## LOC107051177 RuvB-like helicase in Gallus gallus [A0A3Q2U7I7]

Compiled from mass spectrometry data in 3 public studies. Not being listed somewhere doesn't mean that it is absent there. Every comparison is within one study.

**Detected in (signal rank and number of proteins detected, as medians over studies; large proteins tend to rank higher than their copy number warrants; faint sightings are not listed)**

- midbrain — #330 of 5800 (1 study)
- bursa of Fabricius (Gallus gallus with Reticuloendotheliosis virus) — #410 of 5600 (1 study)
- chondrogenic micromass culture — #510 of 5900 (1 study)

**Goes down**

- day 15 vs day 1 of chondrogenic culture — chondrogenic micromass cultures from chicken embryonic limb bud chondroprogenitor cells — 1.5-fold (n=3)